Title: Bacteroides thetaiotaomicron Beta-galactosidase (EC 3.2.1.23) (Lactase) (BT_1626)

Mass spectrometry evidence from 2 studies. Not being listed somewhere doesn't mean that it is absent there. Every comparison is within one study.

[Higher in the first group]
- Bacteroides thetaiotaomicron VPI-5482 cultures in minimal medium; egg-white protein vs glucose as sole carbon source: quantified only in Egg white (n=3)
- Bacteroides thetaiotaomicron VPI-5482 cultures in minimal medium; mucin vs glucose as sole carbon source: quantified only in Mucin (n=3)
- whole cells of Bacteroides thetaiotaomicron VPI-5482; rokA deletion in ppGpp0 background vs ppGpp0 alone: 1.8-fold (n=6)